DIABLO (Direct IAP-binding protein with low pI), Macaca fascicularis

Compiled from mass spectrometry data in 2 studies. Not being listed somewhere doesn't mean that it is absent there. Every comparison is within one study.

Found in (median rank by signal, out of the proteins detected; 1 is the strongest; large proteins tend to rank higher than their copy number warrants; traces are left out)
cerebral cortex | no. 2200 of 5300 (1 study)
spinal cord | no. 2400 of 5200 (1 study)

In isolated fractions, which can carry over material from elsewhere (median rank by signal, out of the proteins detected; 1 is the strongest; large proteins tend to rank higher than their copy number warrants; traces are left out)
cerebral cortex, synaptosomes | no. 1600 of 7900 (1 study)